Title: UDP-glucose 4-epimerase (LOC100818509), Glycine max

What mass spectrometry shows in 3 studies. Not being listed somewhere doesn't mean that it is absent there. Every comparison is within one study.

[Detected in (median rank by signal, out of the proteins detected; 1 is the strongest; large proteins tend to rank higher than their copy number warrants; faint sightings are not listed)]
  seed  #310 of 3500 (1 study)
  alternative protein food  #420 of 4300 (1 study)
  miso (microbial community with Glycine max)  #340 of 1200 (1 study)
  tempeh (microbial community with Glycine max)  #450 of 1100 (1 study)
  tofu  #560 of 1300 (1 study)